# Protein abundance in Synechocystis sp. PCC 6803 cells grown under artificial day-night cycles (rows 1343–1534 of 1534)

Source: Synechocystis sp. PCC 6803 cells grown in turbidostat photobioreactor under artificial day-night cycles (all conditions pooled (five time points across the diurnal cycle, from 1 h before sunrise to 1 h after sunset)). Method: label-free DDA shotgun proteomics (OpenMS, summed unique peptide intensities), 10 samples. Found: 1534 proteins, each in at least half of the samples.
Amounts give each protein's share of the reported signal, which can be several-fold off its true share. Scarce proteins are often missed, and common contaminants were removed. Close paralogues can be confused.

rank	id	description	abundance (ppm)
1343	sll0981	Sll0981 protein	20
1344	glsA	Glutaminase	20
1345	ispD	2-C-methyl-D-erythritol 4-phosphate cytidylyltransferase	20
1346	lepB2	Probable signal peptidase I-2	19
1347	pfkA2	ATP-dependent 6-phosphofructokinase 2	19
1348	sll0283	Sll0283 protein	19
1349	slr1564		19
1350	slr0377	Slr0377 protein	19
1351	slr1674	Slr1674 protein	19
1352	slr7011	CRISPR-associated protein Csc3	19
1353	nadA	Quinolinate synthase	19
1354	sll0499	Sll0499 protein	19
1355	sll0141	Sll0141 protein	19
1356	sll1173	Sll1173 protein	19
1357	sll7034	Sll7034 protein	19
1358	sll0736	Sll0736 protein	19
1359	der	GTPase Der	19
1360	slr0971	Slr0971 protein	19
1361	sll0858	Sll0858 protein	19
1362	cpcS1	Chromophore lyase CpcS/CpeS 1	18
1363	slr1368		18
1364	slr0634	Slr0634 protein	18
1365	sll0911	Sll0911 protein	18
1366	slr1576	Slr1576 protein	18
1367	pta	Phosphate acetyltransferase	18
1368	slr2011	Slr2011 protein	18
1369	rsgA	Small ribosomal subunit biogenesis GTPase RsgA	18
1370	sll1276	ABC transporter	18
1371	sll7086	Uncharacterized protein	18
1372	sll1634	Sll1634 protein	18
1373	slr0755	Slr0755 protein	18
1374	sll0640	Uncharacterized transporter sll0640	18
1375	sll0301	Sll0301 protein	18
1376	slr6047	Slr6047 protein	17
1377	ssr2317	Ssr2317 protein	17
1378	slr2077	Slr2077 protein	17
1379	sll0709		17
1380	sll1254	UPF0053 protein sll1254	17
1381	pyrD	Dihydroorotate dehydrogenase (quinone)	17
1382	sll1217	Sll1217 protein	17
1383	sll1355	Sll1355 protein	16
1384	slr1315	Slr1315 protein	16
1385	slr1247		16
1386	sll0154	Putative gluconeogenesis factor	16
1387	slr0773	Slr0773 protein	16
1388	hslO	33 kDa chaperonin	16
1389	slr1828		16
1390	slr0439	Slr0439 protein	16
1391	sll1229	histidine kinase	16
1392	sll0142	Cation or drug efflux system protein	16
1393	sll1182		16
1394	sll1462		16
1395	slr0341	Slr0341 protein	16
1396	slr1339	Slr1339 protein	16
1397	sll0021		16
1398	slr0298		16
1399	slr1563	Probable ketoamine kinase slr1563	15
1400	bicA	Bicarbonate transporter BicA	15
1401	sll0380		15
1402	rplV	Large ribosomal subunit protein uL22	15
1403	sll0044	Sll0044 protein	15
1404	slr0816	Slr0816 protein	15
1405	sll1871	Circadian input-output histidine kinase CikA	15
1406	slr0245	Uncharacterized protein slr0245	15
1407	sll0816	Uncharacterized oxidoreductase sll0816	15
1408	sll0615	GDT1-like protein sll0615	15
1409	malQ	4-alpha-glucanotransferase	15
1410	kaiB2	Circadian clock protein KaiB2	15
1411	slr1041	PatA subfamily	15
1412	slr1513	Membrane-associated protein slr1513	15
1413	sll1062	Sll1062 protein	15
1414	slr1687	Slr1687 protein	15
1415	sll0085	Sll0085 protein	14
1416	sll1455	Sll1455 protein	14
1417	sll0558	Ycf53-like protein	14
1418	slr1880	Slr1880 protein	14
1419	nth	Endonuclease III	14
1420	slr1032	Slr1032 protein	14
1421	trmFO	Methylenetetrahydrofolate--tRNA-(uracil-5-)-methyltransferase TrmFO	14
1422	sll1358	Sll1358 protein	14
1423	slr1919	Uncharacterized protein slr1919	14
1424	slr0602	Slr0602 protein	14
1425	sll0528	Putative zinc metalloprotease sll0528	14
1426	slr0416	Slr0416 protein	14
1427	sll1895	Uncharacterized protein sll1895	13
1428	sll1280	Sll1280 protein	13
1429	cph2	Phytochrome-like protein cph2	13
1430	slr0993		13
1431	rsmE	Ribosomal RNA small subunit methyltransferase E	13
1432	slr1100	Slr1100 protein	13
1433	sll1524	Sll1524 protein	13
1434	slr0613	Slr0613 protein	13
1435	sll0267	Sll0267 protein	13
1436	slr0829	Slr0829 protein	13
1437	trmD	tRNA (guanine-N(1)-)-methyltransferase	13
1438	sll0157	Sll0157 protein	13
1439	sll1770	Uncharacterized protein sll1770	13
1440	ssl1377		12
1441	slr1521		12
1442	sll0606	Sll0606 protein	12
1443	slr1870	Slr1870 protein	12
1444	slr1087	Slr1087 protein	12
1445	sll1833		12
1446	uppS	Isoprenyl transferase	12
1447	slr0302	Slr0302 protein	12
1448	proB	Glutamate 5-kinase	12
1449	sll1446	Sll1446 protein	12
1450	slr0060	Slr0060 protein	12
1451	sll0321	Sll0321 protein	12
1452	slr1815	Slr1815 protein	12
1453	chlL	Light-independent protochlorophyllide reductase iron-sulfur ATP-binding protein	12
1454	mutS2	Endonuclease MutS2	11
1455	slr0967	Slr0967 protein	11
1456	purE	N5-carboxyaminoimidazole ribonucleotide mutase	11
1457	sll1242	Uncharacterized methyltransferase sll1242	11
1458	slr6001	histidine kinase	11
1459	slr0482	Slr0482 protein	11
1460	kaiC2	Circadian clock protein KaiC2	11
1461	sll1220	Potential NAD-reducing hydrogenase subunit	10
1462	slr1991		10
1463	cysH	Phosphoadenosine 5'-phosphosulfate reductase	10
1464	sll1241	Sll1241 protein	10
1465	sll1334	histidine kinase	10
1466	spkD	Serine/threonine-protein kinase D	10
1467	sll0626		10
1468	slr0865	Slr0865 protein	9.8
1469	slr1717	Uncharacterized protein slr1717	9.7
1470	slr0144	Slr0144 protein	9.6
1471	sll1879	Ycf55-like protein	9.6
1472	atpF	ATP synthase subunit b	9.4
1473	kdpB	Potassium-transporting ATPase ATP-binding subunit	9.4
1474	sll5035	ArsR family transcriptional regulatory protein	9.4
1475	sll1481	Sll1481 protein	9.3
1476	slr2015	Slr2015 protein	9.2
1477	sll1424	Sll1424 protein	9.1
1478	recN	DNA repair protein RecN	9
1479	rlmN	Probable dual-specificity RNA methyltransferase RlmN	8.9
1480	slr2125	Slr2125 protein	8.8
1481	ribF	Bifunctional riboflavin kinase/FMN adenylyltransferase	8.7
1482	ssr2062	Ssr2062 protein	8.6
1483	sll1557		8.5
1484	ssr0102		8.5
1485	slr1670	Slr1670 protein	8.5
1486	sigC	Probable RNA polymerase sigma-C factor	8.2
1487	slr0682	Histidinol dehydrogenase homolog	8.2
1488	sll0055	Processing protease	8.1
1489	sll1534	Sll1534 protein	7.9
1490	fabZ	3-hydroxyacyl-[acyl-carrier-protein] dehydratase FabZ	7.8
1491	slr1760	Regulatory components of sensory transduction system	7.8
1492	era	GTPase Era	7.7
1493	radA	DNA repair protein RadA	7.7
1494	sll1869		7.7
1495	sll0649	OmpR subfamily	7.4
1496	slr1840	Uncharacterized protein slr1840	7
1497	slr1470	Slr1470 protein	6.9
1498	slr2060	Slr2060 protein	6.9
1499	ssr0657	Ssr0657 protein	6.7
1500	sll0925	Uncharacterized protein sll0925	6.7
1501	slr0031	Slr0031 protein	6.7
1502	slr1188		6.4
1503	sll1009		5.8
1504	slr1951	Slr1951 protein	5.6
1505	slr0317	Slr0317 protein	5.5
1506	sll1360		5.5
1507	sll1689		5.3
1508	sll5060	Circadian input-output histidine kinase CikA	5.3
1509	slr1789	Slr1789 protein	5.1
1510	sll1399	Sll1399 protein	5.1
1511	sll0242	Sll0242 protein	5.1
1512	sll1582	Sll1582 protein	5
1513	slr1534	Putative carboxypeptidase slr1534	4.9
1514	slr0842	Slr0842 protein	4.9
1515	sll1623	ABC transporter	4.8
1516	sll0088	Sll0088 protein	4.6
1517	slr0064	Putative RNA methyltransferase slr0064	4.3
1518	slr0615	ABC transporter	4
1519	sll1549	Sll1549 protein	3.4
1520	sll1350	Sll1350 protein	3.1
1521	slr1594	PatA subfamily	2.8
1522	sll0766	UPF0758 protein sll0766	2.7
1523	rplX	Large ribosomal subunit protein uL24	2.3
1524	slr0630	Slr0630 protein	1.7
1525	rpsN	Small ribosomal subunit protein uS14	1.3
1526	rpsQ	Small ribosomal subunit protein uS17	0.96
1527	slr1488	ABC transporter	0.95
1528	hliD	High light-inducible protein HliD	0.94
1529	slr1628	Slr1628 protein	0.85
1530	slr1048		0.84
1531	slr0420	Slr0420 protein	0.62
1532	pma1	Cation-transporting ATPase pma1	0.6
1533	slr7010	CRISPR-associated helicase Cas3	0.43
1534	slr1998	Slr1998 protein	0.34